**Library-matched compounds in dissolved organic matter from California Current seawater**

Seawater was collected at several stations and depths in the California Current Ecosystem in June 2017. Dissolved organic matter was concentrated by solid-phase extraction on PPL resin and analysed by untargeted reverse-phase LC-MS/MS in positive ion mode. Compounds were named by matching their fragment spectra to reference libraries, so only a small share of the dissolved organic pool receives a name.

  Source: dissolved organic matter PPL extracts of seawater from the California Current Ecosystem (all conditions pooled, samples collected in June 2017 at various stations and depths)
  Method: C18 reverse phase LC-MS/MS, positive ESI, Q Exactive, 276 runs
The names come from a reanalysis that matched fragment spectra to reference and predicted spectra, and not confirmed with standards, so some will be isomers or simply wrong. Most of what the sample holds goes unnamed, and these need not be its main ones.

  Dihydroactinidiolide; found in 262 of 276 runs
  Loliolide; found in 258 of 276 runs
  Coelenteramide; found in 215 of 276 runs
  Domoic acid; found in 201 of 276 runs
  Lumichrome; found in 93 of 276 runs
  N-Geranylglutamic acid; found in 71 of 276 runs
  Palythine; found in 25 of 276 runs
  N6-Succinyladenosine; found in 23 of 276 runs
  Fucoxanthin; found in 16 of 276 runs
  Hypaphorine; found in 14 of 276 runs

Several of the named compounds come from phytoplankton. Dihydroactinidiolide and loliolide are breakdown products of carotenoids, and fucoxanthin is a major diatom pigment. Domoic acid, the neurotoxin made by Pseudo-nitzschia diatoms, appears together with N-geranylglutamic acid, an intermediate in its biosynthesis; palythine is a UV-absorbing mycosporine-like amino acid, and coelenteramide is the oxidized product of coelenterazine-based bioluminescence.